## Aminoacyl tRNA synthase complex-interacting multifunctional protein 1a (aimp1a) in Danio rerio

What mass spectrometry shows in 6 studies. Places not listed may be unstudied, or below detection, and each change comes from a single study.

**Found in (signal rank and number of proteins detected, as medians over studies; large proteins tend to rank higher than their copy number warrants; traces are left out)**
- liver | rank 730 of 5200 (1 study)
- PAC2 cells | rank 990 of 6400 (1 study)
- larva | rank 1400 of 6000 (1 study)
- embryo | rank 880 of 1500 (1 study)
- eye | rank 1400 of 2700 (1 study)
- sperm | rank 2800 of 4700 (1 study)